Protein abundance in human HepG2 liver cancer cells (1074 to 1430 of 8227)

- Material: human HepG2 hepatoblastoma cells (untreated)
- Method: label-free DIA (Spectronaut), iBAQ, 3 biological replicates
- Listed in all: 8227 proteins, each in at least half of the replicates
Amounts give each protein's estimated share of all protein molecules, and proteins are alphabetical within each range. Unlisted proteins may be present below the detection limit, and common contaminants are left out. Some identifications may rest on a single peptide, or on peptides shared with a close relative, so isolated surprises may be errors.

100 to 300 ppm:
- Neuroblast differentiation-associated protein AHNAK (AHNAK)
- Tether containing UBX domain for GLUT4 (ASPSCR1)
- Cocaine esterase (CES2)
- Dystroglycan 1 (DAG1)
- Probable ATP-dependent RNA helicase DDX6 (DDX6)
- 7-dehydrocholesterol reductase (DHCR7)
- Fructosamine-3-kinase (FN3K)
- Lysosomal alpha-glucosidase (GAA)
- H/ACA ribonucleoprotein complex subunit 1 (GAR1)
- Guanine nucleotide-binding protein-like 3 (GNL3)
- IST1 homolog (IST1)
- U6 snRNA-associated Sm-like protein LSm2 (LSM2)
- Methionine adenosyltransferase 2 subunit beta (MAT2B)
- DNA replication licensing factor MCM7 (MCM7)
- Microsomal glutathione S-transferase 1 (MGST1)
- Large ribosomal subunit protein uL23m (MRPL23)
- Pre-mRNA-processing-splicing factor 8 (PRPF8)
- Large neutral amino acids transporter small subunit 1 (SLC7A5)
- Thiosulfate sulfurtransferase (TST)

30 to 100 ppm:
- ATP-binding cassette sub-family B member 6 (ABCB6)
- ATP-binding cassette sub-family D member 3 (ABCD3)
- Cytoplasmic aconitate hydratase (ACO1)
- Medium-chain acyl-CoA ligase ACSF2, mitochondrial (ACSF2)
- Long-chain-fatty-acid--CoA ligase 1 (ACSL1)
- Long-chain-fatty-acid--CoA ligase 5 (ACSL5)
- Actin-like protein 6A (ACTL6A)
- Alcohol dehydrogenase 6 (ADH6)
- Adipose-secreted signaling protein (ADISSP)
- Adenosine kinase (ADK)
- Adenylosuccinate synthetase isozyme 2 (ADSS2)
- Acylglycerol kinase, mitochondrial (AGK)
- Aldehyde dehydrogenase family 3 member A2 (ALDH3A2)
- Ankyrin repeat domain-containing protein 40 (ANKRD40)
- AP-2 complex subunit beta (AP2B1)
- AP-2 complex subunit mu (AP2M1)
- AP-2 complex subunit sigma (AP2S1)
- AP-3 complex subunit sigma-1 (AP3S1)
- ADP-ribosylation factor 6 (ARF6)
- ADP-ribosylation factor GTPase-activating protein 1 (ARFGAP1)
- Rho GTPase-activating protein 1 (ARHGAP1)
- AT-rich interactive domain-containing protein 3A (ARID3A)
- PRA1 family protein 3 (ARL6IP5)
- cAMP-regulated phosphoprotein 19 (ARPP19)
- Asialoglycoprotein receptor 1 (ASGR1)
- Ubiquitin-like protein ATG12 (ATG12)
- Copper transport protein ATOX1 (ATOX1)
- Sodium/potassium-transporting ATPase subunit beta-3 (ATP1B3)
- ATP synthase F(1) complex subunit delta, mitochondrial (ATP5F1D)
- V-type proton ATPase subunit E 1 (ATP6V1E1)
- V-type proton ATPase subunit G 1 (ATP6V1G1)
- BAG family molecular chaperone regulator 2 (BAG2)
- Large proline-rich protein BAG6 (BAG6)
- Apoptosis regulator BAX (BAX)
- Bcl-2-associated transcription factor 1 (BCLAF1)
- Ribosome biogenesis protein BRX1 homolog (BRIX1)
- Bystin (BYSL)
- Calpain-1 catalytic subunit (CAPN1)
- Cell cycle and apoptosis regulator protein 2 (CCAR2)
- PAT complex subunit CCDC47 (CCDC47)
- Cell division cycle 5-like protein (CDC5L)
- MICOS complex subunit MIC19 (CHCHD3)
- Charged multivesicular body protein 4a (CHMP4A)
- Charged multivesicular body protein 4b (CHMP4B)
- Charged multivesicular body protein 5 (CHMP5)
- Chromatin target of PRMT1 protein (CHTOP)
- CDGSH iron-sulfur domain-containing protein 1 (CISD1)
- Methylosome subunit pICln (CLNS1A)
- Clathrin light chain A (CLTA)
- Protein canopy homolog 3 (CNPY3)
- Cytochrome c oxidase assembly factor 3 homolog, mitochondrial (COA3)
- Bifunctional coenzyme A synthase (COASY)
- Procollagen galactosyltransferase 1 (COLGALT1)
- COMM domain-containing protein 5 (COMMD5)
- COP9 signalosome complex subunit 2 (COPS2)
- COP9 signalosome complex subunit 8 (COPS8)
- Cytochrome c oxidase assembly protein COX20, mitochondrial (COX20)
- Cytochrome c oxidase subunit 6B1 (COX6B1)
- Oxygen-dependent coproporphyrinogen-III oxidase, mitochondrial (CPOX)
- Casein kinase II subunit alpha' (CSNK2A2)
- Cystatin-C (CST3)
- Beta-catenin-like protein 1 (CTNNBL1)
- Catenin delta-1 (CTNND1)
- Dipeptidyl peptidase 1 (CTSC)
- Cytochrome b5 type B (CYB5B)
- Sterol 26-hydroxylase, mitochondrial (CYP27A1)
- Small ribosomal subunit protein mS29 (DAP3)
- Dynactin subunit 2 (DCTN2)
- Protein DDI1 homolog 2 (DDI2)
- ATP-dependent RNA helicase DDX18 (DDX18)
- Probable ATP-dependent RNA helicase DDX27 (DDX27)
- ATP-dependent RNA helicase DDX42 (DDX42)
- Probable ATP-dependent RNA helicase DDX46 (DDX46)
- Probable ATP-dependent RNA helicase DDX47 (DDX47)
- Density-regulated protein (DENR)
- Delta(24)-sterol reductase (DHCR24)
- Dehydrogenase/reductase SDR family member 4 (DHRS4)
- Diablo IAP-binding mitochondrial protein (DIABLO)
- Dematin (DMTN)
- DnaJ homolog subfamily A member 2 (DNAJA2)
- DnaJ homolog subfamily C member 3 (DNAJC3)
- Dynamin-2 (DNM2)
- Aspartyl aminopeptidase (DNPEP)
- 5-hydroxymethyl-dUMP N-hydrolase (DNPH1)
- Dolichol-phosphate mannosyltransferase subunit 1 (DPM1)
- Dolichol-phosphate mannosyltransferase subunit 3 (DPM3)
- Desmoplakin (DSP)
- Dual specificity protein phosphatase 3 (DUSP3)
- Dynein light chain roadblock-type 2 (DYNLRB2)
- 3-beta-hydroxysteroid-Delta(8),Delta(7)-isomerase (EBP)
- EF-hand domain-containing protein D2 (EFHD2)
- Eukaryotic translation initiation factor 2A (EIF2A)
- Eukaryotic translation initiation factor 4 gamma 2 (EIF4G2)
- Eukaryotic translation initiation factor 5B (EIF5B)
- Elongin-B (ELOB)
- Endoplasmic reticulum membrane protein complex subunit 7 (EMC7)
- Enolase-phosphatase E1 (ENOPH1)
- Alpha-endosulfine (ENSA)
- Transcription and mRNA export factor ENY2 (ENY2)
- Epidermal growth factor receptor kinase substrate 8-like protein 2 (EPS8L2)
- Exosome complex component MTR3 (EXOSC6)
- FAS-associated factor 1 (FAF1)
- Oxaloacetate tautomerase FAHD1, mitochondrial (FAHD1)
- Protein FAM136A (FAM136A)
- Protein FAM162A (FAM162A)
- Peptidyl-prolyl cis-trans isomerase FKBP10 (FKBP10)
- Fibronectin (FN1)
- Far upstream element-binding protein 3 (FUBP3)
- Gamma-aminobutyric acid receptor-associated protein-like 2 (GABARAPL2)
- Large ribosomal subunit protein mL64 (GADD45GIP1)
- UDP-glucose 4-epimerase (GALE)
- Glutamate--cysteine ligase catalytic subunit (GCLC)
- Stalled ribosome sensor GCN1 (GCN1)
- ATPase GET3 (GET3)
- Elongation factor G, mitochondrial (GFM1)
- GDP-L-fucose synthase (GFUS)
- Glycine dehydrogenase (decarboxylating), mitochondrial (GLDC)
- Glutaredoxin-1 (GLRX)
- COP9 signalosome complex subunit 1 (GPS1)
- General transcription factor IIF subunit 2 (GTF2F2)
- General transcription factor II-I (GTF2I)
- Histone H1.10 (H1-10)
- Histone deacetylase 1 (HDAC1)
- Beta-hexosaminidase subunit alpha (HEXA)
- Beta-hexosaminidase subunit beta (HEXB)
- Protein HEXIM1 (HEXIM1)
- Homogentisate 1,2-dioxygenase (HGD)
- HLA class I histocompatibility antigen, A alpha chain (HLA-A)
- Heme oxygenase 1 (HMOX1)
- Heterogeneous nuclear ribonucleoprotein H2 (HNRNPH2)
- Estradiol 17-beta-dehydrogenase 11 (HSD17B11)
- Putative heat shock protein HSP 90-beta 4 (HSP90AB4P)
- Intercellular adhesion molecule 1 (ICAM1)
- Isocitrate dehydrogenase [NAD] subunit beta, mitochondrial (IDH3B)
- Isopentenyl-diphosphate Delta-isomerase 1 (IDI1)
- Immediate early response 3-interacting protein 1 (IER3IP1)
- Scaffold protein ILK (ILK)
- Importin-7 (IPO7)
- Ras GTPase-activating-like protein IQGAP1 (IQGAP1)
- Ras GTPase-activating-like protein IQGAP2 (IQGAP2)
- Inositol-3-phosphate synthase 1 (ISYNA1)
- Integrin beta-1 (ITGB1)
- Isovaleryl-CoA dehydrogenase, mitochondrial (IVD)
- Kinectin (KTN1)
- Glutathione S-transferase LANCL1 (LANCL1)
- Leucine--tRNA ligase, cytoplasmic (LARS1)
- Mitochondrial proton/calcium exchanger protein (LETM1)
- Galectin-3-binding protein (LGALS3BP)
- Lipoma-preferred partner (LPP)
- Alpha-2-macroglobulin receptor-associated protein (LRPAP1)
- U6 snRNA-associated Sm-like protein LSm7 (LSM7)
- U6 snRNA-associated Sm-like protein LSm8 (LSM8)
- Putative RNA-binding protein Luc7-like 1 (LUC7L)
- Putative RNA-binding protein Luc7-like 2 (LUC7L2)
- Acyl-protein thioesterase 1 (LYPLA1)
- Acyl-protein thioesterase 2 (LYPLA2)
- Complex III assembly factor LYRM7 (LYRM7)
- Lysozyme C (LYZ)
- Core histone macro-H2A.2 (MACROH2A2)
- Protein MAL2 (MAL2)
- Mannosyl-oligosaccharide 1,2-alpha-mannosidase IA (MAN1A1)
- Microtubule-associated protein 1 light chain 3 alpha (MAP1LC3A)
- Myristoylated alanine-rich C-kinase substrate (MARCKS)
- Mitochondrial antiviral-signaling protein (MAVS)
- DNA replication licensing factor MCM4 (MCM4)
- MICOS complex subunit MIC13 (MICOS13)
- Protein MIX23 (MIX23)
- Mitochondrial pyruvate carrier 2 (MPC2)
- Large ribosomal subunit protein bL12m (MRPL12)
- Large ribosomal subunit protein uL16m (MRPL16)
- Large ribosomal subunit protein uL18m (MRPL18)
- Large ribosomal subunit protein bL19m (MRPL19)
- Large ribosomal subunit protein uL24m (MRPL24)
- Large ribosomal subunit protein mL37 (MRPL37)
- Large ribosomal subunit protein mL38 (MRPL38)
- Large ribosomal subunit protein uL4m (MRPL4)
- Large ribosomal subunit protein mL45 (MRPL45)
- Large ribosomal subunit protein mL49 (MRPL49)
- Large ribosomal subunit protein mL50 (MRPL50)
- Small ribosomal subunit protein bS16m (MRPS16)
- Small ribosomal subunit protein uS17m (MRPS17)
- Small ribosomal subunit protein mS40 (MRPS18B)
- Small ribosomal subunit protein bS21m (MRPS21)
- Small ribosomal subunit protein mS22 (MRPS22)
- Small ribosomal subunit protein mS27 (MRPS27)
- Small ribosomal subunit protein mS33 (MRPS33)
- Small ribosomal subunit protein bS6m (MRPS6)
- RNA-binding protein Musashi homolog 2 (MSI2)
- ATP synthase F(0) complex subunit 8 (MT-ATP8)
- Protein LYRIC (MTDH)
- Bifunctional methylenetetrahydrofolate dehydrogenase/cyclohydrolase, mitochondrial (MTHFD2)
- Methenyltetrahydrofolate synthase domain-containing protein (MTHFSD)
- Diphosphomevalonate decarboxylase (MVD)
- N-alpha-acetyltransferase 50 (NAA50)
- Nicotinamide phosphoribosyltransferase (NAMPT)
- Alpha-soluble NSF attachment protein (NAPA)
- RNA cytidine acetyltransferase (NAT10)
- NAD(P)H-hydrate epimerase (NAXE)
- NADH dehydrogenase [ubiquinone] 1 alpha subcomplex subunit 10, mitochondrial (NDUFA10)
- NADH dehydrogenase [ubiquinone] 1 alpha subcomplex subunit 11 (NDUFA11)
- NADH dehydrogenase [ubiquinone] 1 beta subcomplex subunit 3 (NDUFB3)
- NADH dehydrogenase [ubiquinone] 1 subunit C2 (NDUFC2)
- NADH dehydrogenase [ubiquinone] iron-sulfur protein 6, mitochondrial (NDUFS6)
- NADH dehydrogenase [ubiquinone] iron-sulfur protein 8, mitochondrial (NDUFS8)
- NADH dehydrogenase [ubiquinone] flavoprotein 2, mitochondrial (NDUFV2)
- Sialidase-1 (NEU1)
- H/ACA ribonucleoprotein complex subunit 2 (NHP2)
- Omega-amidase NIT2 (NIT2)
- NF-kappa-B-repressing factor (NKRF)
- RNA-binding protein NOB1 (NOB1)
- Nucleolar protein 16 (NOP16)
- RNA cytosine C(5)-methyltransferase NSUN2 (NSUN2)
- Diphosphoinositol polyphosphate phosphohydrolase 1 (NUDT3)
- Nucleoporin Nup43 (NUP43)
- Nuclear pore complex protein Nup93 (NUP93)
- Ornithine aminotransferase, mitochondrial (OAT)
- Prolyl 4-hydroxylase subunit alpha-1 (P4HA1)
- Protein kinase C and casein kinase substrate in neurons protein 2 (PACSIN2)
- Protein kinase C and casein kinase substrate in neurons protein 3 (PACSIN3)
- Platelet-activating factor acetylhydrolase IB subunit alpha1 (PAFAH1B3)
- Phenylalanine-4-hydroxylase (PAH)
- PRKC apoptosis WT1 regulator protein (PAWR)
- Propionyl-CoA carboxylase alpha chain, mitochondrial (PCCA)
- Protein disulfide-isomerase A5 (PDIA5)
- PDZ and LIM domain protein 5 (PDLIM5)
- Pyridoxal kinase (PDXK)
- Astrocytic phosphoprotein PEA-15 (PEA15)
- Phosphoribosylformylglycinamidine synthase (PFAS)
- Membrane-associated progesterone receptor component 1 (PGRMC1)
- PHD finger-like domain-containing protein 5A (PHF5A)
- 14 kDa phosphohistidine phosphatase (PHPT1)
- Phytanoyl-CoA hydroxylase-interacting protein-like (PHYHIPL)
- Peptidyl-prolyl cis-trans isomerase NIMA-interacting 4 (PIN4)
- Phosphatidylinositol transfer protein beta isoform (PITPNB)
- Pleckstrin (PLEK)
- Plastin-3 (PLS3)
- Mitochondrial-processing peptidase subunit alpha (PMPCA)
- Mitochondrial-processing peptidase subunit beta (PMPCB)
- RNA-binding protein PNO1 (PNO1)
- Polyribonucleotide nucleotidyltransferase 1, mitochondrial (PNPT1)
- Polymerase delta-interacting protein 2 (POLDIP2)
- Polymerase delta-interacting protein 3 (POLDIP3)
- DNA-directed RNA polymerases I, II, and III subunit RPABC4 (POLR2K)
- Serum paraoxonase/arylesterase 2 (PON2)
- Peptidyl-prolyl cis-trans isomerase D (PPID)
- Protein phosphatase methylesterase 1 (PPME1)
- Serine/threonine-protein phosphatase PP1-beta catalytic subunit (PPP1CB)
- Protein phosphatase 1 regulatory subunit 7 (PPP1R7)
- Palmitoyl-protein thioesterase 1 (PPT1)
- Polyglutamine-binding protein 1 (PQBP1)
- cAMP-dependent protein kinase type II-alpha regulatory subunit (PRKAR2A)
- Interferon-inducible double-stranded RNA-dependent protein kinase activator A (PRKRA)
- Pre-mRNA-processing factor 40 homolog A (PRPF40A)
- 26S proteasome non-ATPase regulatory subunit 5 (PSMD5)
- Partner of Y14 and mago (PYM1)
- Queuosine 5'-phosphate N-glycosylase/hydrolase (QNG1)
- Ras-related protein Rab-18 (RAB18)
- Ras-related protein Rab-21 (RAB21)
- mRNA export factor RAE1 (RAE1)
- RNA-binding protein 12 (RBM12)
- E3 ubiquitin-protein ligase RBX1 (RBX1)
- Protein RER1 (RER1)
- Oligoribonuclease, mitochondrial (REXO2)
- Replication factor C subunit 4 (RFC4)
- Aminopeptidase B (RNPEP)
- Reactive oxygen species modulator 1 (ROMO1)
- Replication protein A 14 kDa subunit (RPA3)
- Ribosomal protein uL30-like (RPL7L1)
- Small ribosomal subunit protein eS4, Y isoform 1 (RPS4Y1)
- Ribonucleoside-diphosphate reductase subunit M2 (RRM2)
- Ribosome biogenesis regulatory protein homolog (RRS1)
- Reticulon-4 (RTN4)
- Scaffold attachment factor B2 (SAFB2)
- Deoxynucleoside triphosphate triphosphohydrolase SAMHD1 (SAMHD1)
- Ribosome maturation protein SBDS (SBDS)
- Protein SCO1 homolog, mitochondrial (SCO1)
- Secernin-1 (SCRN1)
- Protein SEC13 homolog (SEC13)
- Protein transport protein Sec24C (SEC24C)
- Septin-7 (SEPTIN7)
- Serpin B6 (SERPINB6)
- Splicing factor 3A subunit 2 (SF3A2)
- SH3 domain-binding glutamic acid-rich-like protein 3 (SH3BGRL3)
- Small integral membrane protein 20 (SMIM20)
- Survival motor neuron protein (SMN1)
- U5 small nuclear ribonucleoprotein 40 kDa protein (SNRNP40)
- U2 small nuclear ribonucleoprotein B'' (SNRPB2)
- SNW domain-containing protein 1 (SNW1)
- Sorting nexin-12 (SNX12)
- Sorting nexin-2 (SNX2)
- Sorting nexin-5 (SNX5)
- SPATS2-like protein (SPATS2L)
- Signal peptidase complex subunit 3 (SPCS3)
- Sepiapterin reductase (SPR)
- Proto-oncogene tyrosine-protein kinase Src (SRC)
- Signal recognition particle subunit SRP54 (SRP54)
- Signal recognition particle subunit SRP68 (SRP68)
- Signal recognition particle subunit SRP72 (SRP72)
- Serrate RNA effector molecule homolog (SRRT)
- Serine/arginine-rich splicing factor 5 (SRSF5)
- START domain-containing protein 10 (STARD10)
- Signal transducer and activator of transcription 1-alpha/beta (STAT1)
- Succinate--CoA ligase [ADP-forming] subunit beta, mitochondrial (SUCLA2)
- Tax1-binding protein 3 (TAX1BP3)
- Tubulin-folding cofactor B (TBCB)
- Transcription elongation regulator 1 (TCERG1)
- Very-long-chain enoyl-CoA reductase (TECR)
- Dimethyladenosine transferase 1, mitochondrial (TFB1M)
- Protein TFG (TFG)
- Protein-glutamine gamma-glutamyltransferase 2 (TGM2)
- Thymocyte nuclear protein 1 (THYN1)
- Mitochondrial import inner membrane translocase subunit TIM44 (TIMM44)
- Tight junction protein 2 (TJP2)
- Transmembrane protein 256 (TMEM256)
- Transmembrane protein 33 (TMEM33)
- Transmembrane protein 43 (TMEM43)
- Thiol S-methyltransferase TMT1A (TMT1A)
- Quinone oxidoreductase PIG3 (TP53I3)
- Tripeptidyl-peptidase 1 (TPP1)
- E3 ubiquitin/ISG15 ligase TRIM25 (TRIM25)
- tRNA methyltransferase 10 homolog C (TRMT10C)
- Elongation factor Ts, mitochondrial (TSFM)
- Tubulin--tyrosine ligase-like protein 12 (TTLL12)
- Alpha-taxilin (TXLNA)
- Thioredoxin reductase 1, cytoplasmic (TXNRD1)
- Ubiquitin-like protein 5 (UBL5)
- Ubiquitin carboxyl-terminal hydrolase isozyme L3 (UCHL3)
- Ubiquitin-fold modifier-conjugating enzyme 1 (UFC1)
- Regulator of nonsense transcripts 1 (UPF1)
- Vasodilator-stimulated phosphoprotein (VASP)
- Vacuolar protein sorting-associated protein 29 (VPS29)
- Vacuolar protein sorting-associated protein 35 (VPS35)
- Visinin-like protein 1 (VSNL1)
- Ribosome biogenesis protein WDR12 (WDR12)
- Exportin-1 (XPO1)
- Y-box-binding protein 3 (YBX3)
- Zinc finger CCHC domain-containing protein 3 (ZCCHC3)
- BUB3-interacting and GLEBS motif-containing protein ZNF207 (ZNF207)